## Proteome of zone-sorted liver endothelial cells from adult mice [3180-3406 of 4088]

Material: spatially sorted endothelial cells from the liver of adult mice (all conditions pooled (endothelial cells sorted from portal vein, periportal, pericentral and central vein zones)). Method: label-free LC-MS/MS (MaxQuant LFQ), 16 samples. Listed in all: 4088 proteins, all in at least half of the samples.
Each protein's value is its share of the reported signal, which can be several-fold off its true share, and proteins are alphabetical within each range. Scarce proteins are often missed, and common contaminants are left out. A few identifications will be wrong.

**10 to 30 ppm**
gene	protein name
Abca3	Phospholipid-transporting ATPase ABCA3
Abcb7	Iron-sulfur clusters transporter ABCB7, mitochondrial
Abcg1	ATP-binding cassette sub-family G member 1
Abracl	Costars family protein ABRACL
Acat2	Acetyl-CoA acetyltransferase, cytosolic
Accs	1-aminocyclopropane-1-carboxylate synthase-like protein 1
Adam17	Disintegrin and metalloproteinase domain-containing protein 17
Agap3	Arf-GAP with GTPase, ANK repeat and PH domain-containing protein 3
Akap10	A-kinase anchor protein 10, mitochondrial
Akt1s1	Proline-rich AKT1 substrate 1
Alg5	Dolichyl-phosphate beta-glucosyltransferase
Alkbh5	RNA demethylase ALKBH5
Amacr	Alpha-methylacyl-CoA racemase
Amfr	E3 ubiquitin-protein ligase AMFR
Ampd3	AMP deaminase 3
Araf	Serine/threonine-protein kinase A-Raf
Arf2	ADP-ribosylation factor 2
Arhgef10	Rho guanine nucleotide exchange factor 10
Arl3	ADP-ribosylation factor-like protein 3
Armc6	Armadillo repeat-containing protein 6
Armcx3	Armadillo repeat-containing X-linked protein 3
Atad1	Outer mitochondrial transmembrane helix translocase
Atf7	Cyclic AMP-dependent transcription factor ATF-7
Baiap2	BAR/IMD domain-containing adapter protein 2
Bcs1l	Mitochondrial chaperone BCS1
Bles03	UPF0696 protein C11orf68 homolog
Bpnt2	Golgi-resident adenosine 3',5'-bisphosphate 3'-phosphatase
Ca3	Carbonic anhydrase 3
Cactin	Splicing factor Cactin
Ccnk	Cyclin-K
Cd84	SLAM family member 5
Cdc27	Cell division cycle protein 27 homolog
Cdk13	Cyclin-dependent kinase 13
Cdk5	Cyclin-dependent kinase 5
Cers5	Ceramide synthase 5
Chd8	Chromodomain-helicase-DNA-binding protein 8
Chmp7	Charged multivesicular body protein 7
Cic	Protein capicua homolog
Clcn4	H(+)/Cl(-) exchange transporter 4
Cnot11	CCR4-NOT transcription complex subunit 11
Cnot9	CCR4-NOT transcription complex subunit 9
Col14a1	Collagen alpha-1(XIV) chain
Commd10	COMM domain-containing protein 10
Commd3	COMM domain-containing protein 3
Commd5	COMM domain-containing protein 5
Cox5b	Cytochrome c oxidase subunit 5B, mitochondrial
Cpne8	Copine-8
Creld1	Protein disulfide isomerase Creld1
Cstf2	Cleavage stimulation factor subunit 2
Cybc1	Cytochrome b-245 chaperone 1
Cyp1a1	Cytochrome P450 1A1
Cyp2c29	Cytochrome P450 2C29
Cyp2c37	Cytochrome P450 2C37
Dcaf1	DDB1- and CUL4-associated factor 1
Ddt	D-dopachrome decarboxylase
Dennd1a	DENN domain-containing protein 1A
Dennd4b	DENN domain-containing protein 4B
Dhx58	ATP-dependent RNA helicase DHX58
Dhx8	ATP-dependent RNA helicase DHX8
Dip2a	Disco-interacting protein 2 homolog A
Dnajc1	DnaJ homolog subfamily C member 1
Dnajc5	DnaJ homolog subfamily C member 5
Dse	Dermatan-sulfate epimerase
Elac2	Zinc phosphodiesterase ELAC protein 2
Emc2	ER membrane protein complex subunit 2
Emc7	Endoplasmic reticulum membrane protein complex subunit 7
Emc8	ER membrane protein complex subunit 8
Entpd1	Ectonucleoside triphosphate diphosphohydrolase 1
Ergic2	Endoplasmic reticulum-Golgi intermediate compartment protein 2
F8a1	40-kDa huntingtin-associated protein
Fam124a	Family with sequence similarity 124, member A
Fam98a	Protein FAM98A
Fasn	Fatty acid synthase
Fcgbp	Mucin-2
Galnt1	Polypeptide N-acetylgalactosaminyltransferase 1
Ggcx	Vitamin K-dependent gamma-carboxylase
Gng12	Guanine nucleotide-binding protein G(I)/G(S)/G(O) subunit gamma-12
Gpaa1	GPI-anchor transamidase component GPAA1
Grn	Progranulin
H2-T23	H-2 class I histocompatibility antigen, D-37 alpha chain
Hdac6	Protein deacetylase HDAC6
Hm13	Signal peptide peptidase
Hmgn2	Non-histone chromosomal protein HMG-17
Hmgn5	High mobility group nucleosome-binding domain-containing protein 5
Hspa2	Heat shock-related 70 kDa protein 2
Idua	Alpha-L-iduronidase
Ighg2b	Immunoglobulin heavy constant gamma 2B
Il4i1	L-amino-acid oxidase
Irak4	Interleukin-1 receptor-associated kinase 4
Isg20l2	Interferon-stimulated 20 kDa exonuclease-like 2
Itih2	Inter-alpha-trypsin inhibitor heavy chain H2
Itm2b	Integral membrane protein 2B
Itprip	Inositol 1,4,5-trisphosphate receptor-interacting protein
Kbtbd2	Kelch repeat and BTB domain-containing protein 2
Khdrbs3	KH domain-containing, RNA-binding, signal transduction-associated protein 3
Kifc3	Kinesin-like protein KIFC3
Klhl36	Kelch-like protein 36
Kng1	Kininogen-1
Lactb2	Endoribonuclease LACTB2
Lars2	Probable leucine--tRNA ligase, mitochondrial
Lemd2	LEM domain-containing protein 2
Lig3	DNA ligase 3
Lrrc32	Transforming growth factor beta activator LRRC32
Lrrk2	Leucine-rich repeat serine/threonine-protein kinase 2
Lsm4	U6 snRNA-associated Sm-like protein LSm4
Lyar	Cell growth-regulating nucleolar protein
Lzic	Protein LZIC
Magi1	Membrane-associated guanylate kinase, WW and PDZ domain-containing protein 1
Man1c1	alpha-1,2-Mannosidase
Map3k11	Mitogen-activated protein kinase kinase kinase 11
Mboat7	Membrane-bound acylglycerophosphatidylinositol O-acyltransferase MBOAT7
Mdn1	Midasin
Med17	Mediator of RNA polymerase II transcription subunit 17
Mepce	7SK snRNA methylphosphate capping enzyme
Mfn2	Mitofusin-2
Mospd2	Motile sperm domain-containing protein 2
Mov10	Putative helicase MOV-10
Mrtfb	Myocardin-related transcription factor B
Mtpap	Poly(A) RNA polymerase, mitochondrial
Myd88	Myeloid differentiation primary response protein MyD88
Nat10	RNA cytidine acetyltransferase
Ncor1	Nuclear receptor corepressor 1
Ndel1	Nuclear distribution protein nudE-like 1
Necap1	Adaptin ear-binding coat-associated protein 1
Nemf	Ribosome quality control complex subunit NEMF
Nln	Neurolysin, mitochondrial
Nolc1	Nucleolar and coiled-body phosphoprotein 1
Nudcd1	NudC domain-containing protein 1
Nudcd3	NudC domain-containing protein 3
Nudt16	U8 snoRNA-decapping enzyme
Os9	Protein OS-9
Otud7b	OTU domain-containing protein 7B
P3h1	Prolyl 3-hydroxylase 1
Parn	Poly(A)-specific ribonuclease PARN
Patl1	Protein PAT1 homolog 1
Pcid2	PCI domain-containing protein 2
Pdap1	28 kDa heat- and acid-stable phosphoprotein
Pdk1	[Pyruvate dehydrogenase (acetyl-transferring)] kinase isozyme 1, mitochondrial
Pes1	Pescadillo homolog
Pgghg	Protein-glucosylgalactosylhydroxylysine glucosidase
Phaf1	Phagosome assembly factor 1
Pik3c2b	Phosphatidylinositol-4-phosphate 3-kinase catalytic subunit type 2 beta
Pld2	Phospholipase D2
Plxna2	Plexin-A2
Ppig	Peptidyl-prolyl cis-trans isomerase G
Ppih	Peptidyl-prolyl cis-trans isomerase H
Ppp1r10	Serine/threonine-protein phosphatase 1 regulatory subunit 10
Ppp2cb	Serine/threonine-protein phosphatase 2A catalytic subunit beta isoform
Ppp4c	Serine/threonine-protein phosphatase 4 catalytic subunit
Ppp4r3a	Serine/threonine-protein phosphatase 4 regulatory subunit 3A
Prcc	Papillary Renal Cell carcinoma (Translocation-associated)
Psmf1	Proteasome inhibitor PI31 subunit
Pvr	Poliovirus receptor
Qsox2	Sulfhydryl oxidase 2
Rabep2	Rab GTPase-binding effector protein 2
Rasa3	Ras GTPase-activating protein 3
Rbm42	RNA-binding protein 42
Rbm7	RNA-binding protein 7
Rcbtb2	RCC1 and BTB domain-containing protein 2
Rictor	Rapamycin-insensitive companion of mTOR
Rpap3	RNA polymerase II-associated protein 3
Rpe	Ribulose-phosphate 3-epimerase
Rpl37a	Large ribosomal subunit protein eL43
Sars2	Serine--tRNA ligase, mitochondrial
Sbno1	Protein strawberry notch homolog 1
Scpep1	Retinoid-inducible serine carboxypeptidase
Sdcbp	Syntenin-1
Sec11a	Signal peptidase complex catalytic subunit SEC11A
Sephs2	Selenide, water dikinase 2
Serpinf1	Pigment epithelium-derived factor
Setd3	Actin-histidine N-methyltransferase
Sf3b4	Splicing factor 3B subunit 4
Skt	Sickle tail protein
Slc12a7	Solute carrier family 12 member 7
Slc25a10	Mitochondrial dicarboxylate carrier
Slc25a22	Mitochondrial glutamate carrier 1
Smarcd1	SWI/SNF-related matrix-associated actin-dependent regulator of chromatin subfamily D member 1
Snf8	Vacuolar-sorting protein SNF8
Snx29	Sorting nexin-29
Spin1	Spindlin-1
Srpk2	SRSF protein kinase 2
Stambp	STAM-binding protein
Stau1	Double-stranded RNA-binding protein Staufen homolog 1
Stx16	Syntaxin-16
Syvn1	E3 ubiquitin-protein ligase synoviolin
Tamalin	General receptor for phosphoinositides 1-associated scaffold protein
Tapt1	Transmembrane anterior posterior transformation protein 1
Tbxa2r	Thromboxane A2 receptor
Tdrd7	Tudor domain-containing protein 7
Tdrp	Testis development-related protein
Tex10	Testis-expressed protein 10
Thoc3	THO complex subunit 3
Tmed3	Transmembrane emp24 domain-containing protein 3
Tmed5	Transmembrane emp24 domain-containing protein 5
Tmem106a	Transmembrane protein 106A
Tnik	Traf2 and NCK-interacting protein kinase
Tpd52	Tumor protein D52
Trappc13	Trafficking protein particle complex subunit 13
Trappc6b	Trafficking protein particle complex subunit 6B
Trim12c	Tripartite motif-containing 12C
Trio	Triple functional domain protein
Trmt1l	tRNA (guanine(27)-N(2))-dimethyltransferase
Tst	Thiosulfate sulfurtransferase
Tubgcp2	Gamma-tubulin complex component 2
Tubgcp3	Gamma-tubulin complex component 3
Txnrd2	Thioredoxin reductase 2, mitochondrial
Ube2k	Ubiquitin-conjugating enzyme E2 K
Ubfd1	Ubiquitin domain-containing protein UBFD1
Ubr5	E3 ubiquitin-protein ligase UBR5
Ubxn7	UBX domain-containing protein 7
Ufc1	Ubiquitin-fold modifier-conjugating enzyme 1
Unc13d	Protein unc-13 homolog D
Unk	RING finger protein unkempt homolog
Usp3	Ubiquitin carboxyl-terminal hydrolase 3
Usp8	Ubiquitin carboxyl-terminal hydrolase 8
Vangl1	Vang-like protein 1
Vcam1	Vascular cell adhesion protein 1
Vps28	Vacuolar protein sorting-associated protein 28 homolog
Wdr6	tRNA (34-2'-O)-methyltransferase regulator WDR6
Yme1l1	ATP-dependent zinc metalloprotease YME1L1
Ythdf3	YTH domain-containing family protein 3
Zbtb20	Zinc finger and BTB domain-containing protein 20
Zc3h14	Zinc finger CCCH domain-containing protein 14
Zdhhc5	Palmitoyltransferase ZDHHC5
Zfyve16	Zinc finger FYVE domain-containing protein 16
Znf148	Zinc finger protein 148
Znf652	Zinc finger protein 652